RHOG (Ras homolog family member G) in Canis lupus [E2R020]

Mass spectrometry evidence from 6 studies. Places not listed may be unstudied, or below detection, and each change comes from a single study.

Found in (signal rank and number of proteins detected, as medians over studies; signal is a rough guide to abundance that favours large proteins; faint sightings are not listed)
- endothelial colony-forming cells: rank 810 of 7200 (1 study)

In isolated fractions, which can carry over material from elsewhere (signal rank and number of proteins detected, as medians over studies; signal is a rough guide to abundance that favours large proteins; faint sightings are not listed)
- cerebrospinal fluid, extracellular vesicles: rank 240 of 1300 (1 study)
- dog uterine stromal cells, extracellular vesicles: rank 470 of 2200 (1 study)
- jejunum, mucus: rank 760 of 3500 (1 study)
- ileum, mucus: rank 900 of 3100 (1 study)

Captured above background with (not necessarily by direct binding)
- anti-GFP pull-downs from MDCK-C7 cells expressing tagged human claudins or GFP; claudin 10b pull-down vs GFP alone: 2.5-fold (n=4)
- anti-GFP pull-downs from MDCK-C7 cells expressing tagged human claudins or GFP; claudin 12 pull-down vs GFP alone: 3.9-fold (n=4)
- anti-GFP pull-downs from MDCK-C7 cells expressing tagged human claudins or GFP; claudin 15 pull-down vs GFP alone: 2.7-fold (n=4)
- anti-GFP pull-downs from MDCK-C7 cells expressing tagged human claudins or GFP; claudin 5 pull-down vs GFP alone: 2.7-fold (n=4)
- streptavidin pull-downs of APEX2 proximity-labelled proteins from MDCK-II cells; Pals1-APEX2-EGFP with H2O2 (0 min) vs no-peroxide control: quantified only in Pals1 0 min (n=3)
- streptavidin pull-downs of APEX2 proximity-labelled proteins from MDCK-II cells; Pals1-APEX2-EGFP (0 min) vs NES-APEX2 control: 2.5-fold (n=4)

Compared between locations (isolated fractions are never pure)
- pooled cerebrospinal fluid from dogs; SEC fraction 3 vs SEC fraction 4: 4-fold higher (n=3)
- pooled cerebrospinal fluid from dogs; SEC fraction 3 vs SEC fraction 5: 120-fold higher (n=3)